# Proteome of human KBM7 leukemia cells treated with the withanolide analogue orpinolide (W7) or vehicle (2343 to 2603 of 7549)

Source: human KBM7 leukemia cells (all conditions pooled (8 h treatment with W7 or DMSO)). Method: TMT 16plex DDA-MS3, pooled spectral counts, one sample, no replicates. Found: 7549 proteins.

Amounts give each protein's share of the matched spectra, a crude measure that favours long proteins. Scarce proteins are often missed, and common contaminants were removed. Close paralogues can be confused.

Rank,Gene name,Accession,Protein,Abundance (%)
2343,KDM5A,P29375,Lysine-specific demethylase 5A,0.012
2344,ARHGEF12,Q9NZN5,Rho guanine nucleotide exchange factor 12,0.012
2345,ANKRD11,Q6UB99,Ankyrin repeat domain-containing protein 11,0.012
2346,VPS13D,Q5THJ4,Intermembrane lipid transfer protein VPS13D,0.012
2347,VPS4A,Q9UN37,Vacuolar protein sorting-associated protein 4A,0.012
2348,GK,P32189,Glycerol kinase,0.012
2349,SPTLC1,O15269,Serine palmitoyltransferase 1,0.012
2350,PDCD5,O14737,Programmed cell death protein 5,0.012
2351,CDCA8,Q53HL2,Borealin,0.012
2352,DDX56,Q9NY93,Probable ATP-dependent RNA helicase DDX56,0.012
2353,PQBP1,O60828,Polyglutamine-binding protein 1,0.012
2354,PM20D2,Q8IYS1,Xaa-Arg dipeptidase,0.012
2355,SNX3,O60493,Sorting nexin-3,0.012
2356,YBX3,P16989,Y-box-binding protein 3,0.012
2357,PCYOX1,Q9UHG3,Prenylcysteine oxidase 1,0.012
2358,ARIH2,O95376,E3 ubiquitin-protein ligase ARIH2,0.012
2359,FECH,P22830,"Ferrochelatase, mitochondrial",0.012
2360,STUB1,Q9UNE7,E3 ubiquitin-protein ligase CHIP,0.012
2361,CXXC1,Q9P0U4,CXXC-type zinc finger protein 1,0.012
2362,NUB1,Q9Y5A7,NEDD8 ultimate buster 1,0.011
2363,ATP11C,Q8NB49,Phospholipid-transporting ATPase IG,0.011
2364,BAIAP2,Q9UQB8,BAR/IMD domain-containing adapter protein 2,0.011
2365,MED17,Q9NVC6,Mediator of RNA polymerase II transcription subunit 17,0.011
2366,FAM50A,Q14320,Protein FAM50A,0.011
2367,LSM8,O95777,U6 snRNA-associated Sm-like protein LSm8,0.011
2368,TTF1,Q15361,Transcription termination factor 1,0.011
2369,EIF4E,P06730,Eukaryotic translation initiation factor 4E,0.011
2370,OTUD4,Q01804,OTU domain-containing protein 4,0.011
2371,LSP1,P33241,Lymphocyte-specific protein 1,0.011
2372,ME2,P23368,"NAD-dependent malic enzyme, mitochondrial",0.011
2373,GMDS,O60547,"GDP-mannose 4,6 dehydratase",0.011
2374,RABGGTA,Q92696,Geranylgeranyl transferase type-2 subunit alpha,0.011
2375,SPART,Q8N0X7,Spartin,0.011
2376,KRI1,Q8N9T8,Protein KRI1 homolog,0.011
2377,FKBP1A,P62942,Peptidyl-prolyl cis-trans isomerase FKBP1A,0.011
2378,VPS53,Q5VIR6,Vacuolar protein sorting-associated protein 53 homolog,0.011
2379,RAF1,P04049,RAF proto-oncogene serine/threonine-protein kinase,0.011
2380,STXBP3,O00186,Syntaxin-binding protein 3,0.011
2381,TMEM165,Q9HC07,Putative divalent cation/proton antiporter TMEM165,0.011
2382,RANBP9,Q96S59,Ran-binding protein 9,0.011
2383,PHF8,Q9UPP1,Histone lysine demethylase PHF8,0.011
2384,MCTS1,Q9ULC4,Malignant T-cell-amplified sequence 1,0.011
2385,TRIR,Q9BQ61,Telomerase RNA component interacting RNase,0.011
2386,TCEAL4,Q96EI5,Transcription elongation factor A protein-like 4,0.011
2387,ATP1B3,P54709,Sodium/potassium-transporting ATPase subunit beta-3,0.011
2388,PGLS,O95336,6-phosphogluconolactonase,0.011
2389,SMNDC1,O75940,Survival of motor neuron-related-splicing factor 30,0.011
2390,RAD23B,P54727,UV excision repair protein RAD23 homolog B,0.011
2391,RAB8A,P61006,Ras-related protein Rab-8A,0.011
2392,PFDN6,O15212,Prefoldin subunit 6,0.011
2393,BCAT2,O15382,"Branched-chain-amino-acid aminotransferase, mitochondrial",0.011
2394,NDUFA10,O95299,"NADH dehydrogenase [ubiquinone] 1 alpha subcomplex subunit 10, mitochondrial",0.011
2395,BAG4,O95429,BAG family molecular chaperone regulator 4,0.011
2396,AKR1C3,P42330,Aldo-keto reductase family 1 member C3,0.011
2397,ASAH1,Q13510,Acid ceramidase,0.011
2398,RASA2,Q15283,Ras GTPase-activating protein 2,0.011
2399,GNAQ,P50148,Guanine nucleotide-binding protein G(q) subunit alpha,0.011
2400,DGKZ,Q13574,Diacylglycerol kinase zeta,0.011
2401,ELL,P55199,RNA polymerase II elongation factor ELL,0.011
2402,CDC40,O60508,Pre-mRNA-processing factor 17,0.011
2403,PHF20L1,A8MW92,PHD finger protein 20-like protein 1,0.011
2404,DBR1,Q9UK59,Lariat debranching enzyme,0.011
2405,MYEF2,Q9P2K5,Myelin expression factor 2,0.011
2406,TBRG4,Q969Z0,FAST kinase domain-containing protein 4,0.011
2407,SREK1,Q8WXA9,Splicing regulatory glutamine/lysine-rich protein 1,0.011
2408,CCDC12,Q8WUD4,Coiled-coil domain-containing protein 12,0.011
2409,SNRPE,P62304,Small nuclear ribonucleoprotein E,0.011
2410,SUGP1,Q8IWZ8,SURP and G-patch domain-containing protein 1,0.011
2411,TTC19,Q6DKK2,"Tetratricopeptide repeat protein 19, mitochondrial",0.011
2412,CASP8,Q14790,Caspase-8,0.011
2413,BYSL,Q13895,Bystin,0.011
2414,PHKB,Q93100,Phosphorylase b kinase regulatory subunit beta,0.011
2415,MAP3K20,Q9NYL2,Mitogen-activated protein kinase kinase kinase 20,0.011
2416,HERC5,Q9UII4,E3 ISG15--protein ligase HERC5,0.011
2417,ZNHIT6,Q9NWK9,Box C/D snoRNA protein 1,0.011
2418,POLR2H,P52434,"DNA-directed RNA polymerases I, II, and III subunit RPABC3",0.011
2419,NDUFA13,Q9P0J0,NADH dehydrogenase [ubiquinone] 1 alpha subcomplex subunit 13,0.011
2420,LYPLA2,O95372,Acyl-protein thioesterase 2,0.011
2421,ZBTB1,Q9Y2K1,Zinc finger and BTB domain-containing protein 1,0.011
2422,KAT8,Q9H7Z6,Histone acetyltransferase KAT8,0.011
2423,DERL1,Q9BUN8,Derlin-1,0.011
2424,IMP4,Q96G21,U3 small nucleolar ribonucleoprotein protein IMP4,0.011
2425,CDKN2A,Q8N726,Tumor suppressor ARF,0.011
2426,PAFAH1B3,Q15102,Platelet-activating factor acetylhydrolase IB subunit alpha1,0.011
2427,VPS16,Q9H269,Vacuolar protein sorting-associated protein 16 homolog,0.011
2428,ZNFX1,Q9P2E3,NFX1-type zinc finger-containing protein 1,0.011
2429,ERBIN,Q96RT1,Erbin,0.011
2430,VPS13B,Q7Z7G8,Intermembrane lipid transfer protein VPS13B,0.011
2431,REST,Q13127,RE1-silencing transcription factor,0.011
2432,DTX3L,Q8TDB6,E3 ubiquitin-protein ligase DTX3L,0.011
2433,SHCBP1,Q8NEM2,SHC SH2 domain-binding protein 1,0.011
2434,DDX51,Q8N8A6,ATP-dependent RNA helicase DDX51,0.011
2435,GORASP2,Q9H8Y8,Golgi reassembly-stacking protein 2,0.011
2436,ARPC1B,O15143,Actin-related protein 2/3 complex subunit 1B,0.011
2437,CNN3,Q15417,Calponin-3,0.011
2438,AGK,Q53H12,"Acylglycerol kinase, mitochondrial",0.011
2439,NHERF2,Q15599,Na(+)/H(+) exchange regulatory cofactor NHE-RF2,0.011
2440,RBBP5,Q15291,Retinoblastoma-binding protein 5,0.011
2441,GATM,P50440,"Glycine amidinotransferase, mitochondrial",0.011
2442,ARNT,P27540,Aryl hydrocarbon receptor nuclear translocator,0.011
2443,PCCB,P05166,"Propionyl-CoA carboxylase beta chain, mitochondrial",0.011
2444,MAP3K7,O43318,Mitogen-activated protein kinase kinase kinase 7,0.011
2445,PJA2,O43164,E3 ubiquitin-protein ligase Praja-2,0.011
2446,RALGAPA2,Q2PPJ7,Ral GTPase-activating protein subunit alpha-2,0.011
2447,NDUFB11,Q9NX14,"NADH dehydrogenase [ubiquinone] 1 beta subcomplex subunit 11, mitochondrial",0.011
2448,NSD1,Q96L73,"Histone-lysine N-methyltransferase, H3 lysine-36 specific",0.011
2449,KDM3A,Q9Y4C1,Lysine-specific demethylase 3A,0.011
2450,CDK5RAP3,Q96JB5,CDK5 regulatory subunit-associated protein 3,0.011
2451,YTHDC2,Q9H6S0,3'-5' RNA helicase YTHDC2,0.011
2452,ODF2,Q5BJF6,Outer dense fiber protein 2,0.011
2453,STX18,Q9P2W9,Syntaxin-18,0.011
2454,BCCIP,Q9P287,BRCA2 and CDKN1A-interacting protein,0.011
2455,PANK4,Q9NVE7,4'-phosphopantetheine phosphatase,0.011
2456,ZNF622,Q969S3,Cytoplasmic 60S subunit biogenesis factor ZNF622,0.011
2457,ACAP1,Q15027,"Arf-GAP with coiled-coil, ANK repeat and PH domain-containing protein 1",0.011
2458,MPP1,Q00013,55 kDa erythrocyte membrane protein,0.011
2459,ME1,P48163,NADP-dependent malic enzyme,0.011
2460,NCK1,P16333,SH2/SH3 adapter protein NCK1,0.011
2461,BRD3,Q15059,Bromodomain-containing protein 3,0.011
2462,PAXBP1,Q9Y5B6,PAX3- and PAX7-binding protein 1,0.011
2463,MYG1,Q9HB07,MYG1 exonuclease,0.011
2464,PGM3,O95394,Phosphoacetylglucosamine mutase,0.011
2465,NOL10,Q9BSC4,Nucleolar protein 10,0.011
2466,HDAC7,Q8WUI4,Histone deacetylase 7,0.011
2467,TYMS,P04818,Thymidylate synthase,0.011
2468,SPTY2D1,Q68D10,Protein SPT2 homolog,0.011
2469,RICTOR,Q6R327,Rapamycin-insensitive companion of mTOR,0.011
2470,FANCD2,Q9BXW9,Fanconi anemia group D2 protein,0.011
2471,MAP3K4,Q9Y6R4,Mitogen-activated protein kinase kinase kinase 4,0.011
2472,BRIX1,Q8TDN6,Ribosome biogenesis protein BRX1 homolog,0.011
2473,PITPNA,Q00169,Phosphatidylinositol transfer protein alpha isoform,0.011
2474,IFIT2,P09913,Interferon-induced protein with tetratricopeptide repeats 2,0.011
2475,TOMM34,Q15785,Mitochondrial import receptor subunit TOM34,0.011
2476,NUDCD3,Q8IVD9,NudC domain-containing protein 3,0.011
2477,RHOT2,Q8IXI1,Mitochondrial Rho GTPase 2,0.011
2478,VWA8,A3KMH1,von Willebrand factor A domain-containing protein 8,0.011
2479,CDC42BPB,Q9Y5S2,Serine/threonine-protein kinase MRCK beta,0.011
2480,PIK3R1,P27986,Phosphatidylinositol 3-kinase regulatory subunit alpha,0.011
2481,TAOK2,Q9UL54,Serine/threonine-protein kinase TAO2,0.011
2482,MTMR3,Q13615,"Phosphatidylinositol-3,5-bisphosphate 3-phosphatase MTMR3",0.011
2483,UCHL3,P15374,Ubiquitin carboxyl-terminal hydrolase isozyme L3,0.011
2484,RBM22,Q9NW64,Pre-mRNA-splicing factor RBM22,0.011
2485,ZNF407,Q9C0G0,Zinc finger protein 407,0.011
2486,TBCC,Q15814,Tubulin-specific chaperone C,0.011
2487,VAC14,Q08AM6,Protein VAC14 homolog,0.011
2488,SRSF11,Q05519,Serine/arginine-rich splicing factor 11,0.011
2489,MTHFD2,P13995,"Bifunctional methylenetetrahydrofolate dehydrogenase/cyclohydrolase, mitochondrial",0.011
2490,CCS,O14618,Copper chaperone for superoxide dismutase,0.011
2491,PIR,O00625,Pirin,0.011
2492,CDK6,Q00534,Cyclin-dependent kinase 6,0.011
2493,NIN,Q8N4C6,Ninein,0.011
2494,CSPP1,Q1MSJ5,Centrosome and spindle pole-associated protein 1,0.011
2495,PDE4DIP,Q5VU43,Myomegalin,0.011
2496,ARHGEF18,Q6ZSZ5,Rho guanine nucleotide exchange factor 18,0.011
2497,PACS1,Q6VY07,Phosphofurin acidic cluster sorting protein 1,0.011
2498,ISYNA1,Q9NPH2,Inositol-3-phosphate synthase 1,0.011
2499,MICAL1,Q8TDZ2,[F-actin]-monooxygenase MICAL1,0.011
2500,N4BP1,O75113,NEDD4-binding protein 1,0.011
2501,OSBPL3,Q9H4L5,Oxysterol-binding protein-related protein 3,0.011
2502,MYO1D,O94832,Unconventional myosin-Id,0.011
2503,NKTR,P30414,NK-tumor recognition protein,0.011
2504,TTK,P33981,Dual specificity protein kinase TTK,0.011
2505,POLR1B,Q9H9Y6,DNA-directed RNA polymerase I subunit RPA2,0.011
2506,NKAP,Q8N5F7,NF-kappa-B-activating protein,0.011
2507,NAPG,Q99747,Gamma-soluble NSF attachment protein,0.011
2508,TSG101,Q99816,Tumor susceptibility gene 101 protein,0.011
2509,GOPC,Q9HD26,Golgi-associated PDZ and coiled-coil motif-containing protein,0.011
2510,ARHGAP11A,Q6P4F7,Rho GTPase-activating protein 11A,0.011
2511,NADSYN1,Q6IA69,Glutamine-dependent NAD(+) synthetase,0.011
2512,MON2,Q7Z3U7,Protein MON2 homolog,0.011
2513,PALM,O75781,Paralemmin-1,0.011
2514,SLC1A5,Q15758,Neutral amino acid transporter B(0),0.011
2515,MLF2,Q15773,Myeloid leukemia factor 2,0.011
2516,C8orf33,Q9H7E9,UPF0488 protein C8orf33,0.011
2517,ASAP1,Q9ULH1,"Arf-GAP with SH3 domain, ANK repeat and PH domain-containing protein 1",0.011
2518,TERF2IP,Q9NYB0,Telomeric repeat-binding factor 2-interacting protein 1,0.011
2519,ANKZF1,Q9H8Y5,tRNA endonuclease ANKZF1,0.011
2520,CLCC1,Q96S66,Chloride channel CLIC-like protein 1,0.011
2521,PARG,Q86W56,Poly(ADP-ribose) glycohydrolase,0.011
2522,MAP4K4,O95819,Mitogen-activated protein kinase kinase kinase kinase 4,0.011
2523,STRN4,Q9NRL3,Striatin-4,0.011
2524,SORBS3,O60504,Vinexin,0.011
2525,MBD3,O95983,Methyl-CpG-binding domain protein 3,0.011
2526,EEF1E1,O43324,Eukaryotic translation elongation factor 1 epsilon-1,0.011
2527,GTF2E2,P29084,Transcription initiation factor IIE subunit beta,0.011
2528,MTAP,Q13126,S-methyl-5'-thioadenosine phosphorylase,0.011
2529,EIF2B5,Q13144,Translation initiation factor eIF2B subunit epsilon,0.011
2530,MAP1S,Q66K74,Microtubule-associated protein 1S,0.011
2531,CHP1,Q99653,Calcineurin B homologous protein 1,0.011
2532,ORC3,Q9UBD5,Origin recognition complex subunit 3,0.011
2533,PPIE,Q9UNP9,Peptidyl-prolyl cis-trans isomerase E,0.011
2534,TSC22D4,Q9Y3Q8,TSC22 domain family protein 4,0.011
2535,OBI1,Q5W0B1,ORC ubiquitin ligase 1,0.011
2536,ETFDH,Q16134,"Electron transfer flavoprotein-ubiquinone oxidoreductase, mitochondrial",0.011
2537,TRAF2,Q12933,TNF receptor-associated factor 2,0.011
2538,SRP14,P37108,Signal recognition particle 14 kDa protein,0.011
2539,TRAFD1,O14545,TRAF-type zinc finger domain-containing protein 1,0.011
2540,PARN,O95453,Poly(A)-specific ribonuclease PARN,0.011
2541,BLTP3A,Q6BDS2,Bridge-like lipid transfer protein family member 3A,0.011
2542,CELF1,Q92879,CUGBP Elav-like family member 1,0.011
2543,SLC25A1,P53007,"Tricarboxylate transport protein, mitochondrial",0.011
2544,THOC7,Q6I9Y2,THO complex subunit 7,0.011
2545,PDCL3,Q9H2J4,Phosducin-like protein 3,0.011
2546,MTCH2,Q9Y6C9,Mitochondrial carrier homolog 2,0.011
2547,SEC11A,P67812,Signal peptidase complex catalytic subunit SEC11A,0.011
2548,ZMIZ1,Q9ULJ6,Zinc finger MIZ domain-containing protein 1,0.011
2549,MIOS,Q9NXC5,GATOR2 complex protein MIOS,0.011
2550,PAK1IP1,Q9NWT1,p21-activated protein kinase-interacting protein 1,0.011
2551,SPINDOC,Q9BUA3,Spindlin interactor and repressor of chromatin-binding protein,0.011
2552,CCM2,Q9BSQ5,Cerebral cavernous malformations 2 protein,0.011
2553,PRKCE,Q02156,Protein kinase C epsilon type,0.011
2554,BAG3,O95817,BAG family molecular chaperone regulator 3,0.011
2555,GNL1,P36915,Guanine nucleotide-binding protein-like 1,0.011
2556,PHACTR2,O75167,Phosphatase and actin regulator 2,0.011
2557,TGOLN2,O43493,Trans-Golgi network integral membrane protein 2,0.011
2558,NHP2,Q9NX24,H/ACA ribonucleoprotein complex subunit 2,0.011
2559,FAM162A,Q96A26,Protein FAM162A,0.011
2560,MYDGF,Q969H8,Myeloid-derived growth factor,0.011
2561,TPP1,O14773,Tripeptidyl-peptidase 1,0.011
2562,BTF3L4,Q96K17,Transcription factor BTF3 homolog 4,0.011
2563,RAB1B,Q9H0U4,Ras-related protein Rab-1B,0.011
2564,VPS11,Q9H270,Vacuolar protein sorting-associated protein 11 homolog,0.011
2565,CEP97,Q8IW35,Centrosomal protein of 97 kDa,0.011
2566,SMTN,P53814,Smoothelin,0.011
2567,FAM120B,Q96EK7,Constitutive coactivator of peroxisome proliferator-activated receptor gamma,0.011
2568,KDM6A,O15550,Lysine-specific demethylase 6A,0.011
2569,PTDSS1,P48651,Phosphatidylserine synthase 1,0.011
2570,NECAP2,Q9NVZ3,Adaptin ear-binding coat-associated protein 2,0.011
2571,POLE3,Q9NRF9,DNA polymerase epsilon subunit 3,0.011
2572,CHMP4B,Q9H444,Charged multivesicular body protein 4b,0.011
2573,OCIAD2,Q56VL3,OCIA domain-containing protein 2,0.011
2574,FKBP8,Q14318,Peptidyl-prolyl cis-trans isomerase FKBP8,0.011
2575,IGFBP2,P18065,Insulin-like growth factor-binding protein 2,0.011
2576,RNF113A,O15541,E3 ubiquitin-protein ligase RNF113A,0.011
2577,FOXK2,Q01167,Forkhead box protein K2,0.011
2578,SDF2L1,Q9HCN8,Stromal cell-derived factor 2-like protein 1,0.011
2579,MRPL12,P52815,Large ribosomal subunit protein bL12m,0.011
2580,POGLUT3,Q7Z4H8,Protein O-glucosyltransferase 3,0.011
2581,SRSF5,Q13243,Serine/arginine-rich splicing factor 5,0.011
2582,COX5B,P10606,"Cytochrome c oxidase subunit 5B, mitochondrial",0.011
2583,ZNF592,Q92610,Zinc finger protein 592,0.011
2584,ANAPC5,Q9UJX4,Anaphase-promoting complex subunit 5,0.011
2585,PYCR2,Q96C36,Pyrroline-5-carboxylate reductase 2,0.011
2586,CLTA,P09496,Clathrin light chain A,0.011
2587,CHD9,Q3L8U1,Chromodomain-helicase-DNA-binding protein 9,0.011
2588,BLVRA,P53004,Biliverdin reductase A,0.01
2589,NUDT21,O43809,Cleavage and polyadenylation specificity factor subunit 5,0.01
2590,ENO3,P13929,Beta-enolase,0.01
2591,PCMT1,P22061,Protein-L-isoaspartate(D-aspartate) O-methyltransferase,0.01
2592,CLTB,P09497,Clathrin light chain B,0.01
2593,RNASEH2A,O75792,Ribonuclease H2 subunit A,0.01
2594,RNASET2,O00584,Ribonuclease T2,0.01
2595,STAU1,O95793,Double-stranded RNA-binding protein Staufen homolog 1,0.01
2596,SCCPDH,Q8NBX0,Saccharopine dehydrogenase-like oxidoreductase,0.01
2597,CPNE1,Q99829,Copine-1,0.01
2598,SEPTIN11,Q9NVA2,Septin-11,0.01
2599,UBFD1,O14562,Ubiquitin domain-containing protein UBFD1,0.01
2600,APRT,P07741,Adenine phosphoribosyltransferase,0.01
2601,NDUFB7,P17568,NADH dehydrogenase [ubiquinone] 1 beta subcomplex subunit 7,0.01
2602,SSBP1,Q04837,"Single-stranded DNA-binding protein, mitochondrial",0.01
2603,EIF4EBP1,Q13541,Eukaryotic translation initiation factor 4E-binding protein 1,0.01